# PLSCR1 – Phospholipid scramblase 1, Homo sapiens (entries 1 to 259 of 518)

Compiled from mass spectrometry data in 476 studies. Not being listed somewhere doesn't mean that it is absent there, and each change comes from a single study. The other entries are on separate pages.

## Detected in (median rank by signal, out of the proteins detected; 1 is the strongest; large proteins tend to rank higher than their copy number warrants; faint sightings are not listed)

* blood: rank 190 of 3400 (1 study)
* blood neutrophils: rank 590 of 3500 (10 studies, middle half 470 to 1000)
* sputum: rank 560 of 2600 (1 study)
* temporal artery: rank 740 of 4200 (1 study)
* Calu-3 cells: rank 1000 of 7400 (2 studies, 910 to 1100)
* Calu-3 cells (Homo sapiens with Severe acute respiratory syndrome coronavirus 2): rank 1100 of 7400 (4 studies, 650 to 3100)
* pancreatic ductal adenocarcinoma cells: rank 540 of 1400 (1 study)
* vertebral bone marrow: rank 400 of 760 (1 study)
* occipital artery: rank 940 of 4200 (1 study)
* OE33 cells: rank 1100 of 5500 (1 study)
* neutrophils: rank 880 of 3200 (3 studies, 530 to 910)
* macrophages: rank 930 of 3600 (2 studies, 830 to 1000)
* microglia: rank 1300 of 7200 (1 study)
* red blood cells: rank 360 of 550 (1 study)
* iPSC-derived microglia: rank 1100 of 5000 (2 studies, 670 to 1600)
* thoracic aorta: rank 1400 of 6800 (1 study)
* K029A cells: rank 1400 of 6600 (1 study)
* articular chondrocytes: rank 1500 of 7200 (1 study)
* patient-derived tumoroids: rank 1400 of 6600 (1 study)
* low-density neutrophils: rank 1000 of 3200 (1 study)
* N/TERT-1 keratinocytes: rank 1500 of 6900 (1 study)
* prostate cancer organoids: rank 1600 of 7100 (1 study)
* H1944 cells: rank 1100 of 2700 (1 study)
* SK-MEL-28 cells: rank 1700 of 7000 (2 studies, 1300 to 2200)
* A549 cells (Homo sapiens with Influenza A virus): rank 1800 of 7300 (2 studies, 1700 to 1900)
* LPS141 cells: rank 1700 of 6600 (1 study)
* pericytes: rank 1700 of 6500 (1 study)
* amniotic fluid: rank 910 of 1800 (1 study)
* HT-29 cells: rank 2100 of 9100 (3 studies, 1000 to 2500)
* head and neck squamous cell carcinoma tumor: rank 2100 of 9200 (1 study)
* nasal epithelium ALI culture (Homo sapiens with Severe acute respiratory syndrome coronavirus 2): rank 1500 of 4300 (1 study)
* bronchoalveolar lavage fluid: rank 980 of 1800 (1 study)
* SK-MEL-239 cells: rank 1600 of 4700 (1 study)
* pericytes (Homo sapiens with Human immunodeficiency virus 1 with Severe acute respiratory syndrome coronavirus 2): rank 1900 of 6500 (1 study)
* pancreatic tumor: rank 1700 of 5100 (4 studies, 1300 to 3700)
* SW1990 cells: rank 2000 of 7000 (1 study)
* Burkitt lymphoma tumor: rank 1600 of 4900 (1 study)
* amnion: rank 1100 of 2100 (1 study)
* skin organoid epidermis: rank 2000 of 7100 (1 study)
* pancreatic duct-like organoids: rank 1500 of 3900 (1 study)
* HPAF-II cells: rank 1300 of 2700 (3 studies, 700 to 2100)
* THP-1 cells (Homo sapiens with Mycobacterium marinum): rank 1400 of 3100 (1 study)
* jejunal enteroids: rank 2000 of 6700 (1 study)
* urine: rank 1200 of 2100 (6 studies, 570 to 1400)
* OKF6/TERT1 cells: rank 1600 of 4100 (1 study)
* SW1463 cells: rank 2400 of 8600 (1 study)
* liver metastasis: rank 2200 of 7000 (1 study)
* infected red blood cells (Plasmodium falciparum with Homo sapiens): rank 1100 of 1900 (1 study)
* SK-MEL-2 cells: rank 2100 of 6600 (1 study)
* KYSE-270 cells: rank 2400 of 8300 (1 study)
* pancreatic ductal adenocarcinoma xenograft (Homo sapiens with Mus musculus): rank 1400 of 2800 (1 study)
* monocyte-derived macrophages: rank 2000 of 5700 (7 studies, 970 to 4200)
* HPAC cells: rank 1800 of 4300 (2 studies, 1200 to 2300)
* MUTZ-3 cells: rank 1700 of 4200 (1 study)
* A431 cells: rank 2100 of 6200 (4 studies, 1200 to 3000)
* OMM2.3 cells: rank 1600 of 3300 (1 study)
* umbilical vein endothelial cells: rank 2200 of 6200 (2 studies, 1200 to 3100)
* hTERT-BJ-5ta fibroblasts: rank 1300 of 2300 (1 study)
* vertebra: rank 2100 of 5700 (1 study)
* pericytes (Homo sapiens with Severe acute respiratory syndrome coronavirus 2): rank 2200 of 6500 (1 study)
* OCI-AML3 cells: rank 1800 of 4300 (1 study)
* lung: rank 2500 of 7300 (4 studies, 1500 to 4400)
* monocytes (Homo sapiens with Zika virus): rank 1500 of 2800 (1 study)
* valve interstitial cells: rank 2500 of 7600 (1 study)
* PL45 cells: rank 1400 of 2500 (1 study)
* skin: rank 2100 of 5000 (2 studies)
* SU.86.86 cells: rank 2600 of 7900 (1 study)
* EA.hy926 cells: rank 2600 of 7900 (2 studies, 2400 to 2800)
* liver sinusoidal endothelial cells: rank 2500 of 6800 (1 study)
* HSMM-C3 cells: rank 1900 of 4100 (1 study)
* EGI-1 cells: rank 2300 of 5800 (1 study)
* cancer-associated fibroblasts: rank 2500 of 6700 (2 studies, 490 to 4400)
* pleura: rank 2200 of 5500 (1 study)
* mature monocyte-derived dendritic cells: rank 1800 of 3800 (1 study)
* craniopharyngioma: rank 2200 of 5300 (1 study)
* MDA-MB-468 cells: rank 2200 of 5400 (4 studies, 1700 to 2600)
* pelvis: rank 2200 of 5400 (1 study)
* monocytes: rank 1600 of 2900 (2 studies, 1500 to 1700)
* 3D bone model: rank 1800 of 3300 (1 study)
* metastatic pancreatic ductal adenocarcinoma tumor: rank 2600 of 7000 (1 study)
* CuFi-5 cells: rank 1900 of 3700 (1 study)
* skull: rank 2200 of 5100 (1 study)
* coronary artery smooth muscle cells: rank 2000 of 4000 (1 study)
* intestinal organoid monolayers (Homo sapiens with microbial community): rank 2500 of 6300 (1 study)
* BT-549 cells: rank 2200 of 5200 (2 studies, 1800 to 2700)
* BT40 cells: rank 2100 of 4600 (1 study)
* astrocytes (Homo sapiens with Severe acute respiratory syndrome coronavirus 2): rank 2300 of 5600 (1 study)
* intestinal epithelial cell monolayers: rank 2300 of 5500 (1 study)
* mature monocyte-derived dendritic cells (Homo sapiens with human herpesvirus 1): rank 1900 of 3800 (1 study)
* iPSC-derived macrophages: rank 2700 of 7200 (2 studies, 2400 to 2900)
* VM-Cub-1 cells: rank 1600 of 2400 (1 study)
* THP-1 macrophages: rank 2200 of 4800 (4 studies, 2000 to 3000)
* platelets: rank 1900 of 3800 (2 studies, 1800 to 2100)
* astrocytes (Homo sapiens with Human immunodeficiency virus 1 with Severe acute respiratory syndrome coronavirus 2): rank 2400 of 5600 (1 study)
* HPDE cells: rank 1600 of 2500 (1 study)
* nasal epithelium ALI culture: rank 2100 of 4300 (1 study)
* skin-derived mast cells: rank 2100 of 4100 (1 study)
* BxPC-3 cells: rank 1600 of 2400 (1 study)
* LS180 cells: rank 3400 of 11000 (1 study)
* intracellular in epithelial cells (Pseudomonas aeruginosa with Homo sapiens): rank 2100 of 4200 (1 study)
* placenta barrier model: rank 2800 of 7000 (1 study)
* CD4+ CAR-T cells: rank 2400 of 5100 (1 study)
* RPTEC/TERT1 cells: rank 2100 of 4000 (1 study)
* tumor pericytes: rank 2500 of 5600 (1 study)
* enteroids: rank 2600 of 6300 (1 study)
* A549 cells: rank 2800 of 7100 (14 studies, middle half 2500 to 3700)
* pancreatic stellate cells: rank 2200 of 4200 (1 study)
* hepatic stellate cells: rank 2700 of 6400 (1 study)
* lymphoblastoid cells: rank 1700 of 2700 (1 study)
* keratinocytes: rank 2200 of 4200 (2 studies, 1500 to 2900)
* Panc 10.05 cells: rank 2500 of 5500 (1 study)
* HEL cells: rank 2500 of 5500 (1 study)
* astrocytes: rank 2600 of 5600 (1 study)
* liver endothelial cells: rank 3200 of 8400 (1 study)
* pancreatic islets: rank 2400 of 4700 (1 study)
* colorectal tumor: rank 2900 of 7000 (2 studies, 2800 to 3100)
* mobilized peripheral blood CD34+ cells: rank 3200 of 8300 (1 study)
* endothelial colony forming cells: rank 3200 of 8300 (1 study)
* organotypic epidermis: rank 2900 of 6700 (1 study)
* dermal fibroblasts: rank 2700 of 6100 (4 studies, 1500 to 5700)
* PSN1 cells: rank 3300 of 8900 (1 study)
* feces (microbial community with Homo sapiens): rank 1900 of 3000 (1 study)
* QBI-293 cells: rank 3000 of 7000 (1 study)
* liver: rank 2500 of 5000 (8 studies, middle half 2400 to 3100)
* melanoma: rank 3000 of 7300 (3 studies, 2800 to 3400)
* THP-1 cells: rank 2600 of 5400 (6 studies, 1100 to 3900)
* AGS cells: rank 2900 of 6500 (2 studies, 2500 to 3300)
* HT-1080 cells: rank 2600 of 5000 (3 studies, 2100 to 3500)
* 2102Ep cells: rank 2000 of 3200 (1 study)
* HPNE cells: rank 2500 of 4900 (1 study)
* myocardium: rank 2800 of 6000 (1 study)
* RH36 cells: rank 2400 of 4300 (1 study)
* glioblastoma cells: rank 2900 of 6400 (3 studies, 2100 to 3000)
* A375R cells: rank 2800 of 5600 (1 study)
* OECM-1 cells: rank 3000 of 6700 (1 study)
* trophectoderm-like cells: rank 3400 of 8600 (1 study)
* bronchial epithelial cells: rank 2300 of 3700 (1 study)
* peripheral blood AML blasts: rank 2800 of 5500 (1 study)
* monocyte-derived mature dendritic cells: rank 2300 of 3900 (1 study)
* T cells: rank 2600 of 4800 (2 studies, 2500 to 2700)
* NCI-H2030 cells: rank 2800 of 5600 (2 studies, 2500 to 3200)
* AML cells: rank 2900 of 6000 (1 study)
* monocyte-derived mature dendritic cells (Homo sapiens with Human alphaherpesvirus 1): rank 2400 of 3900 (1 study)
* cardiac endothelial cells: rank 3500 of 8400 (1 study)
* CD8+ CAR-T cells: rank 3100 of 6400 (1 study)
* Huh7 cells: rank 3300 of 7400 (3 studies, 2400 to 4800)
* Hs 578T cells: rank 2900 of 5800 (1 study)
* MV4-11 cells: rank 3300 of 7400 (3 studies, 3000 to 6300)
* HMy2.C1R cells: rank 3400 of 7700 (1 study)
* cholangiocytes: rank 3400 of 7500 (1 study)
* Kasumi-1 cells: rank 2600 of 4500 (1 study)
* hepatocytes: rank 2800 of 5200 (2 studies, 2400 to 3300)
* SaOS-2 cells: rank 3300 of 7000 (1 study)
* U2OS cells: rank 3400 of 7400 (5 studies, 1500 to 5800)
* Capan-2 cells: rank 2800 of 4900 (1 study)
* proximal tubular epithelial cells: rank 3100 of 6400 (1 study)
* urinary bladder: rank 2700 of 4600 (1 study)
* H441 cells: rank 3400 of 7600 (3 studies, 1800 to 4600)
* iPSC-derived cardioids: rank 2700 of 4600 (1 study)
* ChiPS4 cells: rank 2500 of 3900 (1 study)
* lung adenocarcinoma cells: rank 3300 of 7100 (2 studies, 3100 to 3600)
* TEX cells: rank 3300 of 6800 (1 study)
* pancreatic stroma: rank 2900 of 5300 (1 study)
* colon mucosa: rank 2700 of 4600 (2 studies, 2400 to 3000)
* hematopoietic stem cells: rank 2400 of 3500 (1 study)
* MDA-MB-231 cells: rank 3300 of 6700 (6 studies, 1800 to 4300)
* K562 cells: rank 3500 of 7700 (6 studies, 1800 to 5000)
* embryonic stem cells: rank 3400 of 7200 (3 studies, 3200 to 5800)
* ovarian tumor: rank 3500 of 7300 (3 studies, 1700 to 3500)
* sperm: rank 2900 of 5000 (3 studies, 2400 to 3400)
* induced hepatocytes: rank 3100 of 5900 (1 study)
* mature monocyte-derived dendritic cells (Homo sapiens with human herpesvirus 2): rank 2500 of 3800 (1 study)
* HCT-15 cells: rank 3200 of 5900 (2 studies, 2700 to 3600)
* NCI-H1568 cells: rank 3500 of 7200 (1 study)
* C-28/I2 cells: rank 2500 of 3800 (1 study)
* DKFZ-BT40 cells: rank 3100 of 5600 (1 study)
* SUM159PT cells: rank 3100 of 5500 (1 study)
* HEK293 cells: rank 3600 of 7700 (10 studies, middle half 2800 to 4800)
* monocyte-derived mature dendritic cells (Homo sapiens with Human alphaherpesvirus 2): rank 2600 of 3900 (1 study)
* H460 cells: rank 3400 of 6500 (1 study)
* EBC-1 cells: rank 3500 of 7100 (1 study)
* transplanted colon organoids: rank 3400 of 6700 (1 study)
* U-87 MG cells: rank 3700 of 7900 (2 studies, 2600 to 4900)
* A673 cells: rank 3400 of 6300 (1 study)
* leukemic stem/progenitor cells: rank 3800 of 7800 (1 study)
* HaCaT cells: rank 3900 of 8400 (3 studies, 730 to 4300)
* mesangial cells: rank 3600 of 6800 (1 study)
* 1321N1 cells: rank 4500 of 11000 (1 study)
* H4 cells: rank 3100 of 5100 (1 study)
* OCI-Ly1 cells: rank 3900 of 7900 (1 study)
* colon: rank 3300 of 5800 (2 studies, 2900 to 3700)
* exocrine pancreas parenchyma: rank 3300 of 5900 (1 study)
* oral squamous cell carcinoma: rank 2900 of 4600 (1 study)
* hCMEC/D3 cells: rank 3200 of 5500 (2 studies, 2200 to 4300)
* MCF10A cells: rank 3700 of 7200 (3 studies, 3400 to 4500)
* blood outgrowth endothelial cells: rank 4000 of 8300 (1 study)
* BJ-5ta cells: rank 3500 of 6400 (1 study)
* MCF7 and T47D cells: rank 3800 of 7400 (1 study)
* kidney tubulointerstitium: rank 3700 of 6800 (1 study)
* LS174T cells: rank 3400 of 6000 (1 study)
* HUVEC: rank 4200 of 8900 (2 studies, 3500 to 4900)
* A549-ACE2 cells (Homo sapiens with Severe acute respiratory syndrome-related coronavirus): rank 3400 of 5700 (1 study)
* HUVEC-CS cells: rank 3500 of 5900 (1 study)
* BLM cells: rank 4000 of 7700 (1 study)
* peripheral blood mononuclear cells: rank 3700 of 6600 (1 study)
* pelvis bone marrow: rank 3300 of 5500 (1 study)
* SCC13 cells: rank 3000 of 4400 (1 study)
* DLD-1 cells: rank 3700 of 6600 (3 studies, 1700 to 4400)
* TT cells: rank 4100 of 8100 (1 study)
* AsPC-1 cells: rank 3700 of 6700 (1 study)
* MEG-01 cells: rank 3900 of 7300 (2 studies, 3200 to 4600)
* jejunal enterocytes: rank 3600 of 6200 (1 study)
* colon goblet cells: rank 3800 of 6800 (1 study)
* LX-2 cells: rank 4000 of 7300 (2 studies, 3800 to 4100)
* iPSC-derived cardiomyocytes: rank 4900 of 11000 (1 study)
* CD4+ T cells: rank 4100 of 7700 (2 studies, 3800 to 4400)
* A549-hACE2 cells: rank 3800 of 6700 (1 study)
* cervical squamous cell carcinoma cells: rank 3700 of 6300 (1 study)
* LP-1 cells: rank 4200 of 8100 (1 study)
* T24 cells: rank 4200 of 7700 (2 studies, 3400 to 4900)
* KG-1a cells: rank 3700 of 6000 (1 study)
* AML blasts: rank 3400 of 5000 (1 study)
* A549-hACE2 cells (Homo sapiens with Severe acute respiratory syndrome coronavirus 2): rank 3900 of 6700 (1 study)
* A549-ACE2 cells: rank 3600 of 5700 (1 study)
* lung tumor: rank 3900 of 6600 (3 studies, 1900 to 4200)
* induced pluripotent stem cells: rank 4300 of 7900 (8 studies, middle half 3900 to 4500)
* HCCLM3 cells: rank 3700 of 5800 (1 study)
* IMR-90 cells: rank 4200 of 7500 (1 study)
* iPSC-derived astrocytes (Homo sapiens with JC polyomavirus): rank 4200 of 7600 (1 study)
* tonsil: rank 3400 of 5000 (1 study)
* peripheral blood leukemia cells: rank 3700 of 5600 (3 studies, 2900 to 3900)
* HFFF-TERT fibroblasts (Homo sapiens with Human betaherpesvirus 5): rank 3800 of 6200 (1 study)
* KM12C cells: rank 4000 of 6800 (1 study)
* SW480 cells: rank 4100 of 6900 (1 study)
* cultured adipocytes: rank 3800 of 6000 (1 study)
* KM12SM cells: rank 4000 of 6700 (1 study)
* kidney endothelial cells: rank 4500 of 8500 (1 study)
* A549 cells (Homo sapiens with Influenza B virus): rank 3600 of 5300 (1 study)
* COR-L24 cells: rank 4500 of 8500 (1 study)
* skin fibroblasts: rank 4200 of 7300 (2 studies, 3400 to 5100)
* A549-ACE2 cells (Homo sapiens with Severe acute respiratory syndrome coronavirus 2): rank 3800 of 6000 (2 studies, 3300 to 4400)
* colon organoids: rank 4300 of 7500 (1 study)
* gastric cancer cell lines: rank 4300 of 7500 (1 study)
* HepG2 cells: rank 4400 of 7800 (5 studies, 2600 to 5600)
* HAP1 cells: rank 4600 of 8600 (3 studies, 3100 to 5600)
* cancer cell lines: rank 4100 of 6600 (1 study)
* midbrain organoids: rank 4000 of 6300 (1 study)
* HEK293T cells: rank 4400 of 7800 (3 studies, 4100 to 6100)
* Merkel cell carcinoma xenograft tumor (Homo sapiens with Mus musculus): rank 5200 of 11000 (1 study)
* vertebra bone marrow: rank 3700 of 5400 (1 study)
* NALM-6 cells: rank 4600 of 8100 (1 study)
* PNT1A cells: rank 3700 of 5300 (1 study)
* mesenchymal stem cells: rank 4200 of 6800 (1 study)
* KG-1 cells: rank 3900 of 6000 (1 study)
* kidney tubular epithelial cells: rank 4900 of 9200 (1 study)
* Jurkat cells: rank 4400 of 7500 (1 study)
* aortic endothelial cells: rank 4000 of 6100 (2 studies, 2100 to 5900)
* brain endothelial cells: rank 4700 of 8500 (1 study)
* lung endothelial cells: rank 4700 of 8500 (1 study)